## Proteome of human preterm infant-derived intestinal organoid monolayers after 24 h with live bacterial pathobionts (1 to 226 of 6338)

Ileal organoids from a preterm infant were grown as epithelial monolayers in an anaerobic co-culture system that mimics the gut's oxygen gradient. A cocktail of nine live bacterial species, isolated from preterm infant stool and representing the commonest pathobionts of the preterm gut, was added to the apical (luminal) side for 24 h. Proteins were matched against human sequences only, so the list reports the host epithelium.

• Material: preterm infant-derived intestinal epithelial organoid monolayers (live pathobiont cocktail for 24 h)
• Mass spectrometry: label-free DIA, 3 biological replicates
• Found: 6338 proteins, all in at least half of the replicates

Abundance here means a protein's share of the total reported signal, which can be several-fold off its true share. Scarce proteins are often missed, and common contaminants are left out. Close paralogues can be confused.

• FABP1 – Fatty acid-binding protein, liver [P07148] | 6.9%
• KRT8 – Keratin, type II cytoskeletal 8 [P05787] | 4.4%
• GAPDH – Glyceraldehyde-3-phosphate dehydrogenase [P04406] | 3.7%
• ACTG1 – Actin, cytoplasmic 2 [P63261] | 3.3%
• POTEF/POTEI/ACTG1 – POTE ankyrin domain family member F [A5A3E0] | 3.2%
• H4C1 – Histone H4 [P62805] | 2%
• H2BC12L/H2BC5 – Histone H2B type F-S [P57053] | 1.8%
• H2AX/H2AC21 – Histone H2AX [P16104] | 1.7%
• ALDOA – Fructose-bisphosphate aldolase A [P04075] | 1.3%
• KRT19 – Keratin, type I cytoskeletal 19 [P08727] | 1.2%
• PGK1 – Phosphoglycerate kinase 1 [P00558] | 1.2%
• H2AC7/H2AC6 – Histone H2A type 1-D [P20671] | 1.1%
• LGALS4 – Galectin-4 [P56470] | 1%
• ENO1 – Alpha-enolase [P06733] | 0.97%
• ANXA2 – Annexin A2 [P07355] | 0.94%
• H3-7 – Histone H3-7 [Q5TEC6] | 0.88%
• PKM – Pyruvate kinase PKM [P14618] | 0.77%
• RPS27A/UBA52 – Ubiquitin-ribosomal protein eS31 fusion protein [P62979] | 0.77%
• KRT18 – Keratin, type I cytoskeletal 18 [P05783] | 0.75%
• LDHA – L-lactate dehydrogenase A chain [P00338] | 0.75%
• AGR2 – Anterior gradient protein 2 homolog [O95994] | 0.71%
• MIF – Macrophage migration inhibitory factor [P14174] | 0.62%
• TUBA1C – Tubulin alpha-1C chain [Q9BQE3] | 0.61%
• LGALS3 – Galectin-3 [P17931] | 0.6%
• EEF1A1/EEF1A1P5 – Elongation factor 1-alpha 1 [P68104] | 0.55%
• H3C1/H3-3A/H3-4/… – Histone H3.1 [P68431] | 0.55%
• KRT20 – Keratin, type I cytoskeletal 20 [P35900] | 0.54%
• HSP90B1 – Endoplasmin [P14625] | 0.53%
• TPI1 – Triosephosphate isomerase [P60174] | 0.5%
• HSPA5 – Endoplasmic reticulum chaperone BiP [P11021] | 0.45%
• GSTP1 – Glutathione S-transferase P [P09211] | 0.45%
• TUBA4A/TUBA1C/TUBA8 – Tubulin alpha-4A chain [P68366] | 0.44%
• GPI – Glucose-6-phosphate isomerase [P06744] | 0.4%
• PPIA – Peptidyl-prolyl cis-trans isomerase A [P62937] | 0.39%
• TUBB4B – Tubulin beta-4B chain [P68371] | 0.38%
• CES2 – Cocaine esterase [O00748] | 0.38%
• PDIA3 – Protein disulfide-isomerase A3 [P30101] | 0.37%
• HSPA8 – Heat shock cognate 71 kDa protein [P11142] | 0.35%
• PFN1 – Profilin-1 [P07737] | 0.34%
• ATP5F1A – ATP synthase F(1) complex subunit alpha, mitochondrial [P25705] | 0.33%
• CFL1 – Cofilin-1 [P23528] | 0.32%
• PGAM1 – Phosphoglycerate mutase 1 [P18669] | 0.32%
• NDRG1 – Protein NDRG1 [Q92597] | 0.31%
• CLIC1 – Chloride intracellular channel protein 1 [O00299] | 0.31%
• VDAC1 – Non-selective voltage-gated ion channel VDAC1 [P21796] | 0.3%
• PRDX2 – Peroxiredoxin-2 [P32119] | 0.3%
• ATP5F1B – ATP synthase F(1) complex subunit beta, mitochondrial [P06576] | 0.29%
• YWHAZ – 14-3-3 protein zeta/delta [P63104] | 0.29%
• P4HB – Protein disulfide-isomerase [P07237] | 0.29%
• ATP1B1 – Sodium/potassium-transporting ATPase subunit beta-1 [P05026] | 0.27%
• TUBB/TUBB4B/TUBB2A – Tubulin beta chain [P07437] | 0.27%
• VIL1 – Villin-1 [P09327] | 0.24%
• S100A6 – Protein S100-A6 [P06703] | 0.24%
• CTSD – Cathepsin D [P07339] | 0.22%
• ANXA4 – Annexin A4 [P09525] | 0.22%
• HSPD1 – 60 kDa heat shock protein, mitochondrial [P10809] | 0.22%
• HSPA1L – Heat shock 70 kDa protein 1-like [P34931] | 0.21%
• SERPINB1 – Leukocyte elastase inhibitor [P30740] | 0.2%
• HSD17B12 – Very-long-chain 3-oxoacyl-CoA reductase [Q53GQ0] | 0.2%
• PDIA6 – Protein disulfide-isomerase A6 [Q15084] | 0.2%
• MYH9 – Myosin-9 [P35579] | 0.2%
• HSPA6 – Heat shock 70 kDa protein 6 [P17066] | 0.2%
• PRSS1 – Serine protease 1 [P07477] | 0.2%
• MYL6B/MYL6 – Myosin light chain 6B [P14649] | 0.2%
• SERPINB6 – Serpin B6 [P35237] | 0.19%
• FLNB – Filamin-B [O75369] | 0.19%
• MYL12B/MYL12A – Myosin regulatory light chain 12B [O14950] | 0.19%
• ACTN4 – Alpha-actinin-4 [O43707] | 0.18%
• KRT7 – Keratin, type II cytoskeletal 7 [P08729] | 0.18%
• ENO3 – Beta-enolase [P13929] | 0.18%
• H1-4/H1-3/H1-2 – Histone H1.4 [P10412] | 0.17%
• MYL6 – Myosin light polypeptide 6 [P60660] | 0.16%
• ERO1A – ERO1-like protein alpha [Q96HE7] | 0.16%
• S100A10 – Protein S100-A10 [P60903] | 0.16%
• TAGLN2 – Transgelin-2 [P37802] | 0.15%
• CALR – Calreticulin [P27797] | 0.15%
• MTTP – Microsomal triglyceride transfer protein large subunit [P55157] | 0.15%
• CAP1 – Adenylyl cyclase-associated protein 1 [Q01518] | 0.15%
• ALDH1A1 – Aldehyde dehydrogenase 1A1 [P00352] | 0.15%
• MYL9 – Myosin regulatory light polypeptide 9 [P24844] | 0.15%
• PRDX6 – Peroxiredoxin-6 [P30041] | 0.14%
• CDH17 – Cadherin-17 [Q12864] | 0.14%
• ALDOB – Fructose-bisphosphate aldolase B [P05062] | 0.14%
• MDH2 – Malate dehydrogenase, mitochondrial [P40926] | 0.14%
• HADHA – Trifunctional enzyme subunit alpha, mitochondrial [P40939] | 0.14%
• EZR – Ezrin [P15311] | 0.14%
• ANXA3 – Annexin A3 [P12429] | 0.13%
• EEF2 – Elongation factor 2 [P13639] | 0.13%
• ATP1A1 – Sodium/potassium-transporting ATPase subunit alpha-1 [P05023] | 0.13%
• VDAC2 – Non-selective voltage-gated ion channel VDAC2 [P45880] | 0.13%
• PRDX1 – Peroxiredoxin-1 [Q06830] | 0.13%
• GSTO1 – Glutathione S-transferase omega-1 [P78417] | 0.13%
• CSTB – Cystatin-B [P04080] | 0.13%
• MYL1/MYL3 – Myosin light chain 1/3, skeletal muscle isoform [P05976] | 0.13%
• ANXA5 – Annexin A5 [P08758] | 0.13%
• TSPAN8 – Tetraspanin-8 [P19075] | 0.12%
• IDH1 – Isocitrate dehydrogenase [NADP] cytoplasmic [O75874] | 0.12%
• IDH2 – Isocitrate dehydrogenase [NADP], mitochondrial [P48735] | 0.12%
• HSP90AB1 – Heat shock protein HSP 90-beta [P08238] | 0.12%
• ACAT2 – Acetyl-CoA acetyltransferase, cytosolic [Q9BWD1] | 0.12%
• HSD17B2 – 17-beta-hydroxysteroid dehydrogenase type 2 [P37059] | 0.12%
• EBP – 3-beta-hydroxysteroid-Delta(8),Delta(7)-isomerase [Q15125] | 0.12%
• PLS1 – Plastin-1 [Q14651] | 0.12%
• LMNA – Prelamin-A/C [P02545] | 0.12%
• SLC25A3 – Solute carrier family 25 member 3 [Q00325] | 0.11%
• FASN – Fatty acid synthase [P49327] | 0.11%
• GAPDHS – Glyceraldehyde-3-phosphate dehydrogenase, testis-specific [O14556] | 0.11%
• EPCAM – Epithelial cell adhesion molecule [P16422] | 0.11%
• ANPEP – Aminopeptidase N [P15144] | 0.11%
• H2BC17/H2BC3/H2BC20P/… – Histone H2B type 1-O [P23527] | 0.1%
• YWHAE – 14-3-3 protein epsilon [P62258] | 0.1%
• PPIB – Peptidyl-prolyl cis-trans isomerase B [P23284] | 0.1%
• MYH14 – Myosin-14 [Q7Z406] | 0.099%
• ACSL5 – Long-chain-fatty-acid--CoA ligase 5 [Q9ULC5] | 0.098%
• GANAB – Neutral alpha-glucosidase AB [Q14697] | 0.096%
• GSN – Gelsolin [P06396] | 0.096%
• PRDX3 – Thioredoxin-dependent peroxide reductase, mitochondrial [P30048] | 0.095%
• ANXA10 – Annexin A10 [Q9UJ72] | 0.095%
• CBR1 – Carbonyl reductase [NADPH] 1 [P16152] | 0.095%
• RPLP2 – Large ribosomal subunit protein P2 [P05387] | 0.094%
• MVP – Major vault protein [Q14764] | 0.094%
• PDIA4 – Protein disulfide-isomerase A4 [P13667] | 0.093%
• RPN1 – Dolichyl-diphosphooligosaccharide--protein glycosyltransferase subunit 1 [P04843] | 0.087%
• H1-0 – Histone H1.0 [P07305] | 0.087%
• CKB – Creatine kinase B-type [P12277] | 0.086%
• ATP5MF – ATP synthase F(0) complex subunit f, mitochondrial [P56134] | 0.086%
• ARF1 – ADP-ribosylation factor 1 [P84077] | 0.085%
• CLTC – Clathrin heavy chain 1 [Q00610] | 0.084%
• CYP2S1 – Cytochrome P450 2S1 [Q96SQ9] | 0.084%
• PRDX5 – Peroxiredoxin-5, mitochondrial [P30044] | 0.084%
• TKT – Transketolase [P29401] | 0.084%
• ETFB – Electron transfer flavoprotein subunit beta [P38117] | 0.084%
• ARF3/ARF1 – ADP-ribosylation factor 3 [P61204] | 0.083%
• DHCR7 – 7-dehydrocholesterol reductase [Q9UBM7] | 0.083%
• AKR1A1 – Aldo-keto reductase family 1 member A1 [P14550] | 0.081%
• HSPE1 – 10 kDa heat shock protein, mitochondrial [P61604] | 0.081%
• PGRMC1 – Membrane-associated progesterone receptor component 1 [O00264] | 0.08%
• TXN – Thioredoxin [P10599] | 0.08%
• NHERF1 – Na(+)/H(+) exchange regulatory cofactor NHE-RF1 [O14745] | 0.078%
• GPA33 – Cell surface A33 antigen [Q99795] | 0.078%
• DDOST – Dolichyl-diphosphooligosaccharide--protein glycosyltransferase 48 kDa subunit [P39656] | 0.078%
• PFKP – ATP-dependent 6-phosphofructokinase, platelet type [Q01813] | 0.077%
• COPB1 – Coatomer subunit beta [P53618] | 0.076%
• MDH1 – Malate dehydrogenase, cytoplasmic [P40925] | 0.076%
• CKMT1A – Creatine kinase U-type, mitochondrial [P12532] | 0.075%
• ACADVL – Very long-chain specific acyl-CoA dehydrogenase, mitochondrial [P49748] | 0.075%
• NME1/NME2 – Nucleoside diphosphate kinase A [P15531] | 0.075%
• RPL30 – Large ribosomal subunit protein eL30 [P62888] | 0.075%
• CBR3/CBR1 – Carbonyl reductase [NADPH] 3 [O75828] | 0.073%
• RAN – GTP-binding nuclear protein Ran [P62826] | 0.073%
• BSG – Basigin [P35613] | 0.073%
• CANX – Calnexin [P27824] | 0.071%
• CA9 – Carbonic anhydrase 9 [Q16790] | 0.071%
• MGST3 – Glutathione S-transferase 3, mitochondrial [O14880] | 0.071%
• SURF4 – Surfeit locus protein 4 [O15260] | 0.071%
• HSPA1A/HSPA1B – Heat shock 70 kDa protein 1A [P0DMV8] | 0.071%
• SLC25A1 – Tricarboxylate transport protein, mitochondrial [P53007] | 0.07%
• ARHGDIA – Rho GDP-dissociation inhibitor 1 [P52565] | 0.07%
• CDC42 – Cell division control protein 42 homolog [P60953] | 0.068%
• LDHB – L-lactate dehydrogenase B chain [P07195] | 0.067%
• FDPS – Farnesyl pyrophosphate synthase [P14324] | 0.067%
• GFPT1 – Glutamine--fructose-6-phosphate aminotransferase [isomerizing] 1 [Q06210] | 0.067%
• ETHE1 – Persulfide dioxygenase ETHE1, mitochondrial [O95571] | 0.067%
• COLGALT1 – Procollagen galactosyltransferase 1 [Q8NBJ5] | 0.067%
• MT2A/MT1E/MT1G/… – Metallothionein-2 [P02795] | 0.067%
• RPSA – Small ribosomal subunit protein uS2 [P08865] | 0.067%
• CMPK1 – UMP-CMP kinase [P30085] | 0.067%
• SH3BGRL3 – SH3 domain-binding glutamic acid-rich-like protein 3 [Q9H299] | 0.066%
• ATP5PO – ATP synthase peripheral stalk subunit OSCP, mitochondrial [P48047] | 0.065%
• GNB3/GNB1/GNB2 – Guanine nucleotide-binding protein G(I)/G(S)/G(T) subunit beta-3 [P16520] | 0.065%
• HNRNPK – Heterogeneous nuclear ribonucleoprotein K [P61978] | 0.065%
• ARPC4 – Actin-related protein 2/3 complex subunit 4 [P59998] | 0.065%
• SLC25A24 – Mitochondrial adenyl nucleotide antiporter SLC25A24 [Q6NUK1] | 0.064%
• PRKCSH – Glucosidase 2 subunit beta [P14314] | 0.064%
• HSPA9 – Stress-70 protein, mitochondrial [P38646] | 0.064%
• ECH1 – Delta(3,5)-Delta(2,4)-dienoyl-CoA isomerase, mitochondrial [Q13011] | 0.064%
• RHOC – Rho-related GTP-binding protein RhoC [P08134] | 0.064%
• CTSB – Cathepsin B [P07858] | 0.064%
• H1-5 – Histone H1.5 [P16401] | 0.063%
• PEBP1 – Phosphatidylethanolamine-binding protein 1 [P30086] | 0.063%
• RPS28 – Small ribosomal subunit protein eS28 [P62857] | 0.063%
• CYB5R3 – NADH-cytochrome b5 reductase 3 [P00387] | 0.062%
• SLC25A5/SLC25A4/SLC25A6 – ADP/ATP translocase 2 [P05141] | 0.062%
• CTSE – Cathepsin E [P14091] | 0.062%
• RAP1B/RAP1A – Ras-related protein Rap-1b [P61224] | 0.061%
• MGST2 – Microsomal glutathione S-transferase 2 [Q99735] | 0.061%
• SCP2 – Sterol carrier protein 2 [P22307] | 0.06%
• ARF4 – ADP-ribosylation factor 4 [P18085] | 0.06%
• COMT – Catechol O-methyltransferase [P21964] | 0.06%
• RPL22 – Large ribosomal subunit protein eL22 [P35268] | 0.06%
• LASP1 – LIM and SH3 domain protein 1 [Q14847] | 0.06%
• TST – Thiosulfate sulfurtransferase [Q16762] | 0.06%
• HNRNPA2B1 – Heterogeneous nuclear ribonucleoproteins A2/B1 [P22626] | 0.059%
• AHNAK – Neuroblast differentiation-associated protein AHNAK [Q09666] | 0.058%
• HSP90AA1 – Heat shock protein HSP 90-alpha [P07900] | 0.058%
• S100A11 – Protein S100-A11 [P31949] | 0.057%
• MT-CO2 – Cytochrome c oxidase subunit 2 [P00403] | 0.057%
• ACLY – ATP-citrate synthase [P53396] | 0.057%
• VCP – Transitional endoplasmic reticulum ATPase [P55072] | 0.057%
• MACROH2A1 – Core histone macro-H2A.1 [O75367] | 0.056%
• YWHAG – 14-3-3 protein gamma [P61981] | 0.056%
• TUBB6 – Tubulin beta-6 chain [Q9BUF5] | 0.056%
• HADHB – Trifunctional enzyme subunit beta, mitochondrial [P55084] | 0.056%
• DIP2B – Disco-interacting protein 2 homolog B [Q9P265] | 0.056%
• PARK7 – Parkinson disease protein 7 [Q99497] | 0.055%
• RPL6 – Large ribosomal subunit protein eL6 [Q02878] | 0.055%
• HNRNPU – Heterogeneous nuclear ribonucleoprotein U [Q00839] | 0.055%
• ETFA – Electron transfer flavoprotein subunit alpha, mitochondrial [P13804] | 0.055%
• ERP29 – Endoplasmic reticulum resident protein 29 [P30040] | 0.055%
• AK2 – Adenylate kinase 2, mitochondrial [P54819] | 0.054%
• CNDP2 – Cytosolic non-specific dipeptidase [Q96KP4] | 0.054%
• P4HA1 – Prolyl 4-hydroxylase subunit alpha-1 [P13674] | 0.053%
• VAT1 – Synaptic vesicle membrane protein VAT-1 homolog [Q99536] | 0.053%
• UCHL5 – Ubiquitin carboxyl-terminal hydrolase isozyme L5 [Q9Y5K5] | 0.053%
• CDHR2 – Cadherin-related family member 2 [Q9BYE9] | 0.052%
• SFXN1 – Sideroflexin-1 [Q9H9B4] | 0.052%
• RPS9 – Small ribosomal subunit protein uS4 [P46781] | 0.052%
• ATP5MG – ATP synthase F(0) complex subunit g, mitochondrial [O75964] | 0.052%
• HNRNPC – Heterogeneous nuclear ribonucleoproteins C1/C2 [P07910] | 0.051%
• ACY1 – Aminoacylase-1 [Q03154] | 0.051%
• ATP5PD – ATP synthase peripheral stalk subunit d, mitochondrial [O75947] | 0.051%
• RPL13 – Large ribosomal subunit protein eL13 [P26373] | 0.05%
• FBXO2 – F-box only protein 2 [Q9UK22] | 0.05%
• ARL6IP5 – PRA1 family protein 3 [O75915] | 0.05%
• EIF5A – Eukaryotic translation initiation factor 5A-1 [P63241] | 0.05%
• TALDO1 – Transaldolase [P37837] | 0.05%

The ranking is dominated by intestinal epithelial proteins, including FABP1, keratins 8, 18, 19 and 20, galectin-4 and AGR2, together with glycolytic enzymes. Bacterial proteins were not searched for, so the list does not describe the bacterial community.